Mus musculus Tbc1d8b TBC1 domain family member 8B [A3KGB4]

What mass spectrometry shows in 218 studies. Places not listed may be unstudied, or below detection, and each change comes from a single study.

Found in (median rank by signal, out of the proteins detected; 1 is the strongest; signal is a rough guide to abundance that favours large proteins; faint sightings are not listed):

• γδT17 cells; no. 190 of 6100 (1 study)
• gonadal white adipocytes; no. 380 of 7600 (1 study)
• BMA3.1A7 cells; no. 480 of 5500 (1 study)
• intestine; no. 660 of 7600 (3 studies, 400 to 1600)
• pancreas; no. 790 of 7000 (3 studies, 690 to 2600)
• MH22a cells; no. 850 of 6300 (1 study)
• spleen; no. 1100 of 8300 (5 studies, 640 to 5800)
• cortical astrocytes; no. 1100 of 6500 (1 study)
• sublingual gland; no. 870 of 3900 (1 study)
• J774A.1 cells; no. 1300 of 5900 (1 study)
• fibroblasts; no. 1500 of 7900 (1 study)
• stomach; no. 1500 of 7700 (3 studies, 700 to 3200)
• mast cells; no. 1400 of 6600 (1 study)
• MIN6 cells; no. 1400 of 5600 (2 studies)
• 3T3-L1 adipocytes; no. 1000 of 3000 (1 study)
• lung fibroblasts; no. 1600 of 7100 (1 study)
• submandibular gland; no. 1200 of 3900 (1 study)
• skin fibroblasts; no. 1500 of 5400 (1 study)
• pericytes; no. 1500 of 5000 (1 study)
• pancreatic islets; no. 1800 of 7200 (4 studies, 1500 to 2400)
• adipose tissue; no. 1800 of 6500 (1 study)
• spermatocytes; no. 1900 of 7000 (1 study)
• small intestine epithelium; no. 1600 of 4900 (1 study)
• intestinal crypts; no. 1500 of 4100 (1 study)
• colon epithelium (Mus musculus with Citrobacter rodentium); no. 1900 of 6300 (1 study)
• reticulocytes; no. 1100 of 2000 (1 study)
• intestinal epithelial cells; no. 2100 of 7300 (1 study)
• tenocytes; no. 2000 of 6200 (1 study)
• aorta; no. 1800 of 4800 (1 study)
• tendon; no. 1200 of 2300 (1 study)
• glomeruli; no. 2900 of 9700 (1 study)
• somites; no. 2500 of 7500 (1 study)
• N9 microglia; no. 2300 of 6300 (1 study)
• granulosa cells; no. 1700 of 3200 (1 study)
• Hepa 1-6 cells; no. 2700 of 7800 (1 study)
• hepatocytes; no. 2700 of 7600 (3 studies, 2300 to 5300)
• brain; no. 2600 of 7200 (8 studies, middle half 1900 to 4100)
• gastric epithelial cells; no. 2100 of 4400 (1 study)
• lung; no. 2600 of 6800 (10 studies, middle half 1600 to 3400)
• NIH-3T3 cells; no. 2500 of 6200 (4 studies, 520 to 3200)
• striatum; no. 2900 of 8300 (2 studies, 740 to 5100)
• Paneth cells (Mus musculus with Salmonella enterica); no. 2200 of 4600 (1 study)
• colon epithelial cells; no. 2500 of 5800 (4 studies, 1000 to 3200)
• posterior presomitic mesoderm; no. 2800 of 7400 (1 study)
• skeletal muscle; no. 2700 of 6500 (3 studies, 630 to 5600)
• embryonic fibroblasts; no. 2700 of 6500 (18 studies, middle half 2400 to 3200)
• small intestine; no. 2600 of 6000 (2 studies, 2300 to 2900)
• round spermatids; no. 2900 of 7000 (1 study)
• Paneth cells; no. 2300 of 4600 (1 study)
• proximal colon; no. 2600 of 5900 (1 study)
• anterior presomitic mesoderm; no. 3000 of 7500 (1 study)
• brain endothelial cells; no. 3000 of 7200 (1 study)
• distal colon; no. 2700 of 6000 (1 study)
• ileum; no. 2800 of 6100 (1 study)
• liver; no. 2800 of 5700 (46 studies, middle half 2000 to 3300)
• B16-F10 cells; no. 3200 of 7400 (1 study)
• bone marrow-derived macrophages; no. 2900 of 6300 (5 studies, 230 to 4300)
• ML-1 cells; no. 3200 of 7000 (1 study)
• C2C12 cells; no. 3000 of 6100 (2 studies, 2500 to 3400)
• NCU10K cells; no. 2300 of 3600 (1 study)
• sperm; no. 2500 of 4200 (1 study)
• forebrain; no. 3400 of 7600 (1 study)
• bone marrow; no. 2800 of 4900 (2 studies, 350 to 5200)
• jejunum; no. 3500 of 7600 (2 studies, 3100 to 3800)
• cytotoxic T cells; no. 3300 of 6700 (2 studies, 2600 to 3900)
• hippocampus; no. 3100 of 5800 (13 studies, middle half 1600 to 4100)
• B cells; no. 3400 of 6800 (2 studies, 2800 to 4000)
• thoracic aorta; no. 3700 of 7900 (1 study)
• CD8+ T cells; no. 3600 of 7700 (3 studies, 1100 to 4300)
• natural killer cells; no. 2800 of 4600 (1 study)
• IMG microglial cells; no. 3700 of 7800 (2 studies, 1900 to 5400)
• calvarial osteoblasts; no. 2900 of 4800 (1 study)
• Ba/F3 cells; no. 3100 of 5300 (2 studies, 2900 to 3300)
• dentate gyrus; no. 2900 of 4700 (1 study)
• T-cell blasts; no. 2700 of 4100 (1 study)
• brown adipose tissue; no. 3400 of 6300 (2 studies, 2400 to 4400)
• spermatogonia; no. 3700 of 7300 (1 study)
• leukemia stem cells; no. 3400 of 6100 (2 studies, 1500 to 5300)
• kidney; no. 3600 of 6700 (10 studies, middle half 1900 to 3800)
• visceral adipose tissue; no. 4100 of 8700 (1 study)
• Pfa1 cells; no. 2800 of 4100 (1 study)
• muscle stem cells; no. 3700 of 6900 (1 study)
• subcutaneous adipose tissue; no. 4200 of 8700 (1 study)
• pancreatic cancer cells; no. 3900 of 7100 (1 study)
• NSC-34 cells; no. 3700 of 6300 (1 study)
• colon; no. 4400 of 8800 (3 studies, 3500 to 4500)
• cerebellum; no. 3800 of 6500 (2 studies, 3300 to 4300)
• large intestine; no. 4000 of 7300 (1 study)
• CD4+ T cells; no. 4000 of 7100 (2 studies, 3400 to 4700)
• embryo head; no. 4200 of 7400 (1 study)
• right atrium; no. 3600 of 5500 (1 study)
• diaphragm; no. 3800 of 6100 (1 study)
• testis; no. 4200 of 7200 (5 studies, 2500 to 6200)
• MEF cells; no. 3500 of 5100 (1 study)
• heart left ventricle; no. 3500 of 5100 (1 study)
• ovary; no. 4100 of 6900 (2 studies, 4000 to 4300)
• spinal cord neural stem cells; no. 3600 of 5400 (1 study)
• E0771 cells; no. 3900 of 6000 (1 study)
• cortex; no. 4100 of 6700 (1 study)
• iKras PDAC cells; no. 3600 of 5100 (1 study)
• spinal cord macrophages; no. 4600 of 8400 (1 study)
• liver sinusoidal endothelial cells; no. 4100 of 6500 (1 study)
• podocytes; no. 4400 of 7400 (1 study)
• bEnd.3 cells; no. 3800 of 5600 (1 study)
• cultured microglia; no. 4300 of 7000 (1 study)
• left atrium; no. 3800 of 5500 (1 study)
• sciatic nerve; no. 4500 of 7100 (2 studies, 4200 to 4700)
• kidney glomerulus; no. 5200 of 8800 (1 study)
• BV-2 cells; no. 5300 of 8100 (1 study)
• cerebral cortex; no. 5500 of 8600 (1 study)
• cortical neurons; no. 5700 of 8600 (1 study)
• spinal cord stem cell cultures; no. 5400 of 7700 (1 study)
• thymus; no. 5600 of 8000 (1 study)
• microglia; no. 5900 of 8500 (2 studies, 5200 to 6600)
• hepatoma cells; no. 6000 of 8600 (1 study)
• thalamus; no. 6100 of 8800 (1 study)

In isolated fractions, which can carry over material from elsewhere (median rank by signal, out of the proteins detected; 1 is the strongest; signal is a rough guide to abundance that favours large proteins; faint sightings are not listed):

• gonadal white adipocytes, culture medium; no. 430 of 6900 (1 study)
• striatum, synaptosomes; no. 710 of 7800 (1 study)
• bone marrow, membranes; no. 2200 of 8900 (1 study)

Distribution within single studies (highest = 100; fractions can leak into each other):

• liver 100, kidney 83, brain 49

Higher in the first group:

• high-fat diet vs normal chow diet, in interscapular brown adipose tissue of mice: 1.4× (n=4)
• differentiated enterocyte-like state (Wnt inhibition with IWP-2) vs crypt-like state (Wnt stimulation with CHIR99021), in mini-gut organoids grown from mouse Lgr5+ intestinal stem cells in Matrigel: 1.7× (n=3)
• differentiated (Wnt inhibition, IWP-2) vs crypt-like (Wnt stimulation, CHIR99021), in mini-gut organoids grown in Matrigel from mouse Lgr5+ intestinal stem cells: 1.7× (n=3)
• Apc/Smad4 intestinal cancer cachexia vs wild-type littermates, females, in liver of C57BL/6N-background mice: 1.5× (n=2)
• Apc/Smad4 intestinal cancer cachexia vs wild-type littermates, males, in liver of C57BL/6N-background mice: 1.4× (n=2)
• SEKI melanoma xenograft cachexia vs tumour-free controls, females, in liver of BALB/c nude mice: 1.3× (n=2)
• Neisseria OMVs (50 µg/mL, 24 h) vs PBS, in mouse macrophages in culture: 1.6× (n=3)
• chronic hypoxia vs standard chow diet (normoxia), in right ventricle of adult mice: 1.6× (n=4)
• zygotene vs leptotene spermatocytes, in sorted male germ cells from mouse testis: 1.9× (n=3)

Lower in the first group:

• LPS + IL-4 stimulation vs naive, in primary B cells from mouse lymph nodes, activated in culture: 1.8× (n=3)
• activated vs naive, in primary B cells from mouse lymph nodes: 1.7× (n=3)
• LPS and IL-4 (24 h) vs naive, in CD19+ B cells sorted from lymph nodes of adult C57BL/6 mice: 2.1× (n=3)
• anti-CD40 + IL-4 (40 h) vs naive, in B cells purified from lymph nodes of adult C57BL/6 mice: 2.8× (n=3)
• anti-IgM (40 h) vs naive, in B cells purified from lymph nodes of adult C57BL/6 mice: 3.4× (n=3)
• anti-IgM + anti-CD40 (40 h) vs naive, in B cells purified from lymph nodes of adult C57BL/6 mice: 3.2× (n=3)
• anti-IgM + anti-CD40 + IL-4 (40 h) vs naive, in B cells purified from lymph nodes of adult C57BL/6 mice: 6.6× (n=3)
• anti-IgM + IL-4 (40 h) vs naive, in B cells purified from lymph nodes of adult C57BL/6 mice: 4.7× (n=3)
• Ant2 knockout vs wild type, in CD8 T cells from spleen of mice: quantified only in Wild type (n=5)
• CD3/CD28 stimulation for 48 h vs not stimulated, Foxk1 knockout, in CD8+ T cells from wild-type mice: 2.5× (n=4)
• CRM12 C. rodentium-attached cells (6 dpi) vs uninfected, in EpCAM+ colonic epithelial cells sorted from distal colon of C57BL/6 mice: 1.7× (n=3)
• Usp30 knockout vs wild type, both restimulated with anti-CD3 for 4.5 h, in in vitro activated cytotoxic T lymphocytes from mouse, maintained in IL-2: 5.2× (n=4)
• Usp30 knockout vs wild type, both restimulated with anti-CD3 for 4.5 h plus cycloheximide, in in vitro activated cytotoxic T lymphocytes from mouse, maintained in IL-2: 2.6× (n=4)
• CYLD-deficient vs wild-type, day 4 of reprogramming, in mouse embryonic fibroblasts and early iPSC colonies during reprogramming with Yamanaka factors: 2.7× (n=3)
• Clpp knockout plus Lonp1 knockdown vs control, in immortalized mouse embryonic fibroblasts: 1.7× (n=3)
• cerulein-induced acute pancreatitis vs sham, in pancreas of mice: 1.5× (n=6)

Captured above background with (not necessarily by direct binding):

• PSD-targeted TurboID vs no TurboID, in streptavidin pull-downs from somatosensory cortex of Tlx3-Cre mice (layer 5 IT neurons): quantified only in Tlx3 PSD (n=2)
• PSD-targeted TurboID vs no TurboID, in streptavidin pull-downs from somatosensory cortex of Sim1-Cre mice (layer 5 PT neurons): quantified only in Sim1 PSD (n=2)

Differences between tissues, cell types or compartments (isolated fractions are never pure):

• kidney vs brain, in Mus musculus: 1.7× higher (n=2)
• liver vs brain, in Mus musculus: 1.9× higher (n=2)
• liver vs brain, in Mus musculus: 2× higher (n=2)
• exosomes vs parental cell lysate, in Mus musculus T-cell blasts: 9.1× higher (n=3)